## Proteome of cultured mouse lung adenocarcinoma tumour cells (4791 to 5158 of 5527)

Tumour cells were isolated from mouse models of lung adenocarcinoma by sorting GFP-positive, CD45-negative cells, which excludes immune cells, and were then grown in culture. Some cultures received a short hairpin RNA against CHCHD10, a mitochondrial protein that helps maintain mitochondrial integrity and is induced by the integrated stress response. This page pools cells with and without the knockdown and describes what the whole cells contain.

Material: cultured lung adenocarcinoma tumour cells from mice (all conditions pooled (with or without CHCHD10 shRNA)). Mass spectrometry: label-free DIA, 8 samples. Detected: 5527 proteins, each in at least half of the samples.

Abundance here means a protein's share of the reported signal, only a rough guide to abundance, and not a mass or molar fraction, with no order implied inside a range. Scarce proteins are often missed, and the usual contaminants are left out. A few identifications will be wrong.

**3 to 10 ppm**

  Abhd6
  Abitram
  Abtb3
  Agpat5
  Akirin2
  Akt2
  Alpl
  Ank1
  Ankh
  Ankzf1
  Ano1
  Aox1
  Arhgap22
  Arhgap27
  Arid5b
  Armt1
  Asxl2
  Atg13
  Atg2a
  Azi2
  Bcl9
  Bloc1s1
  Bltp2
  Brat1
  Brms1l
  Cars2
  Cbr4
  Ccdc12
  Ccndbp1
  Cdc42bpg
  Cdc42ep5
  Cdca7
  Cep250
  Cep43
  Cep57l1
  Cfap410
  Chmp2b
  Chmp6
  Cmbl
  Col4a1
  Cop1
  Ctnnal1
  Ddhd2
  Ddx28
  Dhx34
  Dna2
  Dnah5
  Dock4
  Dusp12
  Dync2i1
  Dync2i2
  Dynlt3
  Elf2
  Emsy
  Esco2
  Esrp2
  Ess2
  Fam135a
  Fbxo4
  Fbxw11
  Fhip1b
  Galnt7
  Gas2l3
  Gca
  Gen1
  Gfod2
  Gga2
  Gins1
  Gpr39
  Gramd4
  Grtp1
  Gtf3a
  Gzf1
  Haus4
  Hmg20b
  Ifit1
  Ifngr1
  Kdm5c
  Kifc3
  Klc4
  Klhl11
  Lancl3
  Lrp6
  Lsm11
  Mafg
  Mast4
  Mau2
  Mcm10
  Mcrs1
  Med12
  Med13
  Med25
  Men1
  Mex3c
  Mical2
  Micall2
  Mis18bp1
  Mon1b
  Mpv17
  Mrps24
  Mtif3
  Nfrkb
  Nfx1
  Npnt
  Nrde2
  Ogfod1
  Pafah2
  Parp9
  Phc3
  Phf8
  Pik3ap1
  Pitpnc1
  Pkd2
  Plekha7
  Plpp2
  Plscr3
  Plxna4
  Pmm1
  Poc5
  Pprc1
  Pptc7
  Prorp
  Psmb10
  Ptpn14
  Ptprf
  Q9D7E4 – UPF0449 protein C19orf25 homolog
  R3hdm4
  Rab13
  Rabepk
  Rad1
  Rad51c
  Rcbtb1
  Relb
  Rgl3
  Ric1
  Rmi1
  Rnf25
  Rnf6
  Rp2
  Rrad
  Rtn4ip1
  Scnm1
  Scrn2
  Selenot
  Sema3c
  Sin3b
  Sirt5
  Slc27a4
  Slc9a1
  Smg5
  Smox
  Smyd3
  Srbd1
  Stk10
  Stk38l
  Sugp2
  Supt7l
  Sytl2
  Terf1
  Tmem11
  Tmem120a
  Tnfrsf26
  Tnip1
  Tnk2
  Tnrc6c
  Tomm40l
  Tor1a
  Trappc12
  Trappc14
  Tsen15
  Tspyl1
  Ttc21b
  Tti2
  Ubac2
  Uckl1
  Vamp4
  Vgll4
  Vnn1
  Vps36
  Vps50
  Vps54
  Wfs1
  Xiap
  Yeats4
  Zdhhc12
  Zdhhc5
  Zfhx3
  Znf608
  Znf771
  Zrsr2-ps1

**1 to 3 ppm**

  Abi2
  Adat1
  Adrm1
  Aldh1a3
  Als2
  Appl2
  Aptx
  Arf5
  Arhgap21
  Arhgef10
  Arid4a
  Arr3
  Asxl1
  Atad5
  B4galnt1
  Bche
  Bcl7a
  Bnip3
  Brf1
  Capn15
  Casp7
  Casp9
  Cavin3
  Cbx4
  Ccdc117
  Ccdc134
  Ccdc85c
  Ccdc92
  Ccm2
  Ccnt2
  Cd81
  Cenpb
  Cep44
  Chd5
  Chek2
  Chmp1a
  Chsy1
  Clspn
  Coq6
  Cox10
  Cox7a2l
  Cp
  Crebbp
  Crocc
  Cwf19l2
  Dennd11
  Diaph3
  Dnaaf10
  Dtx2
  Eef1akmt2
  Elp6
  Emc7
  Entpd6
  Epb41l1
  Fads3
  Fam120c
  Fcsk
  Flad1
  Foxred1
  Fyn
  Ggct
  Gmpr
  Gna12
  Gnptg
  Gpatch2l
  Gpbp1
  Gstcd
  Guf1
  Hm13
  Hspa12b
  Ift172
  Ift56
  Igfbp3
  Inpp1
  Inpp5b
  Ipo13
  Irak4
  Itpr1
  Kansl1
  Kansl3
  Kif7
  Klf5
  Kri1
  Krit1
  Ldb1
  Lgals8
  Limk1
  Lrrc8e
  Map3k6
  Mast3
  Mllt10
  Mocs1
  Msh3
  Msl2
  Msra
  Mtrf1l
  Mttp
  Myd88
  Myo10
  Ndufab1
  Nipsnap2
  Nr2c2
  Nsd1
  Nt5dc3
  Nucks1
  Osbpl6
  Pbx1
  Pdpr
  Pear1
  Peg10
  Pex10
  Phpt1
  Phrf1
  Polr3d
  Polr3g
  Ppfia2
  Ppil2
  Prdm15
  Ptcd1
  Ptprm
  Pwwp2b
  Q3UE31 – Uncharacterized protein KIAA0930 homolog
  R3hdm2
  Rab1a
  Rab3a
  Rbm15b
  Rbmx2
  Reep3
  Reps1
  Rest
  Retreg3
  Rev3l
  Rnf168
  Rpgrip1l
  Rps6kb2
  Rrp36
  Samd4b
  Sardh
  Sass6
  Sel1l
  Selenos
  Setd6
  Shroom3
  Simc1
  Slain1
  Slc15a4
  Slc4a7
  Slf1
  Smarcal1
  Smpd1
  Sorbs3
  Sowahc
  Srp14
  Srsf4
  Stx2
  Styk1
  Syf2
  Taf1a
  Taf1c
  Tapbp
  Tbc1d2
  Tgif1
  Thap12
  Thoc3
  Ticrr
  Togaram1
  Traf3
  Traf3ip2
  Tsen2
  Tulp4
  Tusc3
  Tyw5
  Usp20
  Znf410
  Znf512
  Znf516
  Znf654
  Znf787